## CD630_20950 – Cell division GTPase in Clostridioides difficile

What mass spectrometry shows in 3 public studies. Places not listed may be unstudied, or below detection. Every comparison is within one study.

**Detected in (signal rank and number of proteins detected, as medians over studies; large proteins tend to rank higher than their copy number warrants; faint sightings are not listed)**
cultured cells; rank 630 of 1300 (2 studies, 400 to 850)
cultured cells (Clostridioides difficile with Agathobacter rectalis); rank 990 of 1700 (1 study)

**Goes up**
co-culture with Agathobacter rectalis vs mono-culture — Clostridioides difficile 630 grown anaerobically in mGAM medium — 2× (n=4)